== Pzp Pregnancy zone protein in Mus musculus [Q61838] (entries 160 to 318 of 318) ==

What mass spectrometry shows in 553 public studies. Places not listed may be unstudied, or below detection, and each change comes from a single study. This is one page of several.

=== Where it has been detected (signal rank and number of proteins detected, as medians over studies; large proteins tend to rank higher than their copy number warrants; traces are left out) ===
nucleus pulposus; rank 2200 of 4300 (1 study)
bone marrow neutrophils; rank 2200 of 4100 (2 studies, 2000 to 2400)
blood basophils; rank 2100 of 3700 (1 study)
naive CD4+ T cells; rank 2000 of 3100 (1 study)
dentate gyrus granule cell layer; rank 2300 of 3700 (1 study)
colon epithelium (Mus musculus with Citrobacter rodentium); rank 3000 of 6300 (1 study)
neural retina; rank 3000 of 6200 (2 studies, 1300 to 4700)
peritoneal mast cells; rank 2800 of 4700 (1 study)
forebrain; rank 2900 of 4700 (2 studies, 770 to 5100)
kidney tubules; rank 3600 of 6600 (1 study)
peritoneal macrophages; rank 3800 of 6800 (1 study)
CD8+ T cells; rank 4100 of 7700 (1 study)

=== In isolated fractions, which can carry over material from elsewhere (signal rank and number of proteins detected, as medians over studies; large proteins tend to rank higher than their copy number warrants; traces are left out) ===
blood serum, glycoprotein enrichment; rank 1 of 600 (1 study)
placenta, extracellular vesicles; rank 8 of 1200 (1 study)
blood plasma, extracellular vesicles (Mus musculus with Homo sapiens with Plasmodium vivax); rank 4 of 250 (1 study)
lung, extracellular vesicles; rank 34 of 2600 (1 study)
lung, soluble fraction; rank 29 of 1900 (1 study)
lung, insoluble fraction; rank 33 of 2000 (1 study)
blood serum, depleted of abundant proteins; rank 24 of 740 (5 studies, 5 to 59)
blood plasma, depleted of abundant proteins; rank 11 of 130 (2 studies, 6 to 16)
bronchoalveolar lavage fluid, extracellular vesicles; rank 21 of 330 (1 study)
blood serum, VLDL; rank 45 of 960 (1 study)
gastrocnemius muscle, soluble fraction; rank 110 of 4300 (1 study)
heart left ventricle, soluble fraction; rank 110 of 3800 (1 study)
blood plasma, extracellular vesicles; rank 62 of 1200 (2 studies, 10 to 110)
lung, integral membranes; rank 84 of 2200 (1 study)
blood serum, extracellular vesicles (Mus musculus with Leishmania infantum); rank 34 of 280 (1 study)
tail tendon, soluble fraction; rank 130 of 2600 (1 study)
blood serum, chylomicrons; rank 51 of 320 (1 study)
skeletal muscle, cytosol; rank 110 of 1500 (1 study)
blood serum, LDL; rank 65 of 400 (1 study)
liver, post-nuclear supernatant; rank 200 of 3800 (1 study)
liver, cytoplasm; rank 290 of 6600 (1 study)
cerebrospinal fluid, depleted of abundant proteins; rank 56 of 220 (1 study)
kidney, ribosomes; rank 72 of 310 (1 study)
blood plasma, VLDL; rank 67 of 240 (1 study)
adipocytes, extracellular vesicles; rank 210 of 1800 (1 study)
liver, membranes; rank 310 of 3500 (1 study)
liver, extracellular matrix; rank 280 of 2800 (1 study)
tail tendon, high salt/SDS extract; rank 200 of 1100 (1 study)
blood serum, HDL; rank 150 of 610 (1 study)
heart, membranes; rank 390 of 3800 (2 studies, 200 to 570)
cerebral cortex, cytosol; rank 600 of 8200 (1 study)
primary hepatocytes, insoluble fraction; rank 320 of 2200 (1 study)
Engelbreth-Holm-Swarm sarcoma, extracellular matrix; rank 300 of 1600 (1 study)
spleen, integral membranes; rank 370 of 2200 (1 study)
liver, mitochondria; rank 360 of 2200 (5 studies, 220 to 560)
heart, mitochondria; rank 400 of 2500 (2 studies, 370 to 440)
heart, integral membranes; rank 290 of 1100 (1 study)
lung, nuclear extract; rank 840 of 7400 (1 study)
kidney, extracted fraction; rank 500 of 2300 (1 study)
skeletal muscle, soluble fraction; rank 620 of 3100 (1 study)
liver, nucleus; rank 670 of 2800 (1 study)
hippocampus, cytosol; rank 1200 of 7800 (1 study)
brain, extracellular vesicles; rank 840 of 3700 (1 study)
spinal cord, insoluble fraction; rank 1000 of 3800 (1 study)
brown adipose tissue, mitochondria; rank 1100 of 4300 (1 study)
kidney, nuclear extract; rank 1800 of 7200 (1 study)
liver, nuclear extract; rank 1700 of 6500 (1 study)

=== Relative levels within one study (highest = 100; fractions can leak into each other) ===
lung 100, heart 78, kidney 60, skeletal muscle 60, down to cerebellum 36
liver 100, kidney 93, brain 44
tendon 100, skeletal muscle 36, muscle-tendon junction 21
liver 100, kidney 97, brain 30
subcutaneous white adipose tissue 100, heart 71, gonadal adipose tissue 66, lung 59, down to large intestine 8
sciatic nerve 100, paw skin 52, dorsal root ganglion 35, dorsal spinal cord 14

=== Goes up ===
day 15 vs day 13 [amniotic fluid of mouse fetuses]: 4.3× (n=3)
day 17 vs day 15 [amniotic fluid of mouse fetuses]: 2.8× (n=3)
high-fat diet vs normal chow diet [aorta arch of adult male Ldlr-/- mice]: 1.8× (n=5)
adenine-induced chronic kidney disease vs control diet, both vehicle-treated [tibial bone marrow of adult male C57BL/6JCrl mice]: 1.7× (n=5)
Candida albicans infection (5 days) vs PBS injection [flow-sorted bone marrow neutrophils of adult mice]: 1.7× (n=3)
carbon black (162 µg, day 1) vs vehicle control [bronchoalveolar lavage fluid of mice after intratracheal instillation]: 12× (n=3)
LPS (48 h) vs unchallenged, mannose receptor knockout mice [bronchoalveolar lavage fluid of mice]: 2.4×
unstable plaque vs healthy plaque-free artery [carotid artery and aortic vessel segments of ApoE-/- C57BL/6J mice on a high-fat diet after tandem stenosis surgery]: 4× (n=8)
C. rodentium-attached vs non-attached cells, wild-type infection at 6 dpi [EpCAM+ colonic epithelial cells sorted from distal colon of C57BL/6 mice]: 2.4× (n=3)
C. rodentium-attached vs non-attached cells, CRM12 infection at 6 dpi [EpCAM+ colonic epithelial cells sorted from distal colon of C57BL/6 mice]: 2.1× (n=3)
treated vs untreated [distal colon of mice]: 2.6× (n=8)
COX10 knockout vs wild type [gastrocnemius muscle of adult male mice]: 1.5× (n=3)
unilateral ureteral obstruction vs sham operation [kidney of adult mice]: 2.2× (n=5)
DEN-induced tumor vs saline-treated liver [mitochondria isolated from liver of adult C3H/HeJ mice]: 3× (n=8)
DEN-induced tumor vs nontumor tissue of DEN-treated mice [mitochondria isolated from liver of adult C3H/HeJ mice]: 2.7× (n=9)
Apc/Smad4 intestinal cancer cachexia vs wild-type littermates, males [liver of C57BL/6N-background mice]: 1.4× (n=2)
SEKI melanoma xenograft cachexia vs tumour-free controls, females [liver of BALB/c nude mice]: 2.4× (n=2)
SEKI melanoma xenograft cachexia vs tumour-free controls, males [liver of BALB/c nude mice]: 1.8× (n=2)
advanced NASH (fibrotic) vs normal [liver of mice]: 1.9× (n=8)
bleomycin vs saline, in Vcan heterozygous mice [lung tissue of mice]: 4.9× (n=3)
bleomycin (21 days) vs PBS, in wild type [lung of adult C57BL/6J mice]: 1.5× (n=3)
cerulein-induced acute pancreatitis vs sham [pancreas of mice]: 2.1× (n=6)
14-week-old vs 4-week-old females [paw skin (dermis and epidermis) of C57BL/6J mice]: 1.7× (n=4)
treated vs untreated [proximal colon of mice]: 2.8× (n=8)
Pkp2 conditional knockout vs control [right ventricle of mice]: 1.7× (n=5)
old (20 months) vs young (3 months) [right ventricle of male C57BL/6J mice]: 1.7× (n=5)
14-week-old vs 4-week-old females [sciatic nerve of C57BL/6J mice]: 1.6× (n=3)
skin incision vs sham [skin of mice]: 3× (n=3)
8 weeks vs 4 weeks of age [spleen of C57BL/6J mice]: 1.9× (n=10)
smooth muscle-specific LRP1 knockout vs wild type [superior mesenteric artery of 14-week-old mice]: 25× (n=4)
corneal abrasion (18 h) vs basal, in Pax6+/+ mice [tears of adult female mice]: quantified only in Female WT abraded (n=5)
human aromatase overexpression (AROM+) vs wild type [testis of 11-month-old male mice]: 3.6× (n=3)
2 weeks of hormone pellet vs before treatment [urine of mice]: 7.1× (n=8)
4 weeks of hormone pellet vs before treatment [urine of mice]: 4.7× (n=8)

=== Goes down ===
obese vs lean mice, ultracentrifugation-isolated AdEVs [adipocyte-derived extracellular vesicles from epididymal white adipose tissue of male C57BL/6J mice, isolated by ultracentrifugation]: 2.7× (n=4)
5 days after Trypanosoma brucei brucei infection vs before infection, in control Black mice [blood plasma of C57BL/6 (Black) mice]: 2.5× (n=4)
5 days after Trypanosoma brucei brucei infection vs before infection, in haptoglobin-knockout mice [blood plasma of haptoglobin-knockout mice]: 1.8× (n=4)
12 days after Trypanosoma brucei brucei infection vs before infection, in control Black mice [blood plasma of C57BL/6 (Black) mice]: 1.9× (n=3)
12 days after Trypanosoma brucei brucei infection vs before infection, in haptoglobin-knockout mice [blood plasma of haptoglobin-knockout mice]: 1.6× (n=3)
malaria-associated ARDS at 7 days post-infection vs uninfected control [DTT/ACN-treated serum of adult male DBA/2 mice]: 1.9× (n=4)
malaria-associated ARDS at 9 days post-infection vs uninfected control [DTT/ACN-treated serum of adult male DBA/2 mice]: 2.3× (n=4)
malaria-associated ARDS at 7 days post-infection vs uninfected control [TCA/acetone-precipitated serum of adult male DBA/2 mice]: 1.7× (n=4)
malaria-associated ARDS at 9 days post-infection vs uninfected control [TCA/acetone-precipitated serum of adult male DBA/2 mice]: 1.6× (n=4)
Pex2 knockout vs control [brainstem of 10-day-old mice]: 2.3× (n=5)
ZL0454 vs no inhibitor, both with poly I:C [extracellular vesicles from bronchoalveolar lavage fluid of C57BL/6J mice]: 4.2× (n=6)
germ-free vs conventional microbiota [cecum of adult female C57BL/6J mice]: 1.8× (n=7)
Pex2 knockout vs control [cerebellum of 10-day-old mice]: 2.2× (n=5)
Pex2 knockout vs control [cerebral cortex of 10-day-old mice]: 1.8× (n=5)
neonatal vs normal-hearing adult [cochleae of male BALB/c mice vs cochleae of adult male BALB/c mice]: 5.7× (n=3)
8 weeks high-fat diet vs 8 weeks regular chow [epididymal visceral white adipose tissue of mice]: 1.8× (n=5)
4 weeks high-fat diet then 4 weeks chow vs 8 weeks regular chow [epididymal visceral white adipose tissue of mice]: 2.7× (n=5)
cardiac-specific Cox10 knockout vs wild type [heart of young mice]: 2.1× (n=5)
AAV wild-type Rbm20 vs PBS, in wild-type mice [hearts of mice]: 1.5× (n=4)
Rbm20-R636Q homozygous (DCM) vs wild type, both given PBS [hearts of mice]: 1.4× (n=4)
Alpk3 W1538X mutant (control AAV9) vs wild type [hearts of adult C57BL/6J mice]: 1.6× (n=5)
cardiomyocyte Rhot1/2 knockout vs control, at 4 weeks of age [left ventricular heart tissue of mice with cardiomyocyte-selective Rhot1/2 deletion or controls]: 1.3× (n=6)
Lrrc58 siRNA B vs scramble siRNA [primary hepatocytes isolated from mouse liver, cultured]: 1.3× (n=5)
CCDC134 knockout vs control sgRen [Hoxb8-immortalized myeloid progenitors from C57BL/6 mice differentiated into macrophages in culture]: 2.2× (n=4)
4 weeks vs 1 week of age [kidney of C57BL/6J mice]: 1.6× (n=10)
Slc6a6 (TauT) knockout vs wild type [Lin-negative leukemia stem cells sorted from spleens of leukemic mice]: 1.9× (n=5)
HPRT1 DsiRNA lipid nanoparticles vs no lipid nanoparticles, LDLR knockout [liver of mice]: 1.7× (n=3)
4 weeks vs 1 week of age [liver of C57BL/6J mice]: 1.6× (n=10)
hepatocyte Tsc1 knockout vs wild type [livers of adult female mice after 24 h fasting]: 1.4× (n=4)
hepatocyte Tsc1 knockout with RagA GTP vs wild type [livers of adult female mice after 24 h fasting]: 1.5× (n=4)
liver-specific Lonp1 knockout vs wild type [liver of mice]: 2.3× (n=3)
cold (5 °C) vs thermoneutral (30 °C), 3 weeks [liver of male C57BL/6J mice]: 1.7× (n=8)
Adh5 knockout vs wild type, both bleomycin-treated [lung of adult C57BL/6J mice]: 1.4× (n=3)
Bothrops jararaca venom (3 h) vs saline [lung of mice]: 1.6× (n=6)
24 h 2D culture of primary hepatocytes vs whole liver [primary hepatocytes isolated from liver of adult male C57BL/6NTac mice and 2D-cultured vs liver of adult male C57BL/6NTac mice]: 5.5× (n=8)
zileuton vs vehicle gel, both with imiquimod [back skin of adult mice]: 2× (n=6)
cligosiban vs vehicle gel, both with imiquimod [back skin of adult mice]: 1.7× (n=6)
anti-IL-17RA antibody vs vehicle gel, both with imiquimod [back skin of adult mice]: 1.8× (n=6)
cold (5 °C) vs thermoneutral (30 °C), 3 weeks [subcutaneous white adipose tissue of male C57BL/6J mice]: 2.1× (n=5)
oim/oim vs wild type, C57BL/6J background [tail tendon of 18-week-old female C57BL/6J mice, high-salt and SDS extract fraction]: 2.9× (n=3)

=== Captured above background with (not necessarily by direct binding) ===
astrocyte TurboID endfoot pull-down vs tdTomato control pull-down, both PBS-injected [streptavidin pull-downs of biotinylated proteins from isolated cortical blood vessels of adult mice with astrocyte-specific AAV expression]: quantified only in TurboID PBS (n=3)
ER-targeted TurboID vs control AAV [streptavidin pull-downs of blood plasma from mice with hepatocyte-targeted AAV-TBG TurboID]: 3.2× (n=3)
membrane-tethered TurboID vs control AAV [streptavidin pull-downs of blood plasma from mice with hepatocyte-targeted AAV-TBG TurboID]: 3.4× (n=3)
GR ChIP vs IgG ChIP, low-fat diet [anti-GR chromatin pull-downs from liver of mice on a low-fat diet vs anti-IgG chromatin pull-downs from liver of mice on a low-fat diet]: quantified only in LF GR (n=3)
GR ChIP vs IgG ChIP, high-fat diet [anti-GR chromatin pull-downs from liver of mice on a high-fat diet vs anti-IgG chromatin pull-downs from liver of mice on a high-fat diet]: quantified only in HF GR (n=3)
anti-Z-AAT immunoprecipitation in PiZ mice vs in wild-type mice [anti-human alpha-1 antitrypsin immunoprecipitates from livers of male C57BL/6J mice]: 6.4× (n=4)
B2 SINE 3' fragment RNA pull-down vs biotin-only pull-down [sciatic nerve axoplasm of mice, pulled down with biotinylated RNA]: 2.3× (n=3)

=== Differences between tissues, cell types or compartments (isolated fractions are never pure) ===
dorsal spinal cord vs dorsal root ganglia [Mus musculus]: 2.6× lower (n=6)
kidney vs brain [Mus musculus]: 2.1× higher (n=2)
kidney vs brain [Mus musculus]: 3.2× higher (n=2)
abscess vs cortex, 4 days post infection [Mus musculus]: 2.7× lower (n=3)
left atrium vs left ventricle [heart tissue of mice]: 1.8× higher (n=3)
liver vs brain [Mus musculus]: 2.3× higher (n=2)
pericentric heterochromatin vs whole nuclei, liver [Mus musculus liver]: quantified only in liver nuclei (n=3)
liver vs brain [Mus musculus]: 3.3× higher (n=2)
lung vs liver [Mus musculus membranes]: 3.1× higher (n=3)
lung vs liver, ZT7 [Mus musculus nuclear extract]: 4.4× higher (n=3)
right atrium vs right ventricle [heart tissue of mice]: 2.1× higher (n=3)
tendon vs central muscle [soleus muscle of mice, dissected into parts]: 2.7× higher (n=4)
tendon vs muscle-tendon junction [soleus muscle of mice, dissected into parts]: 4.4× higher (n=4)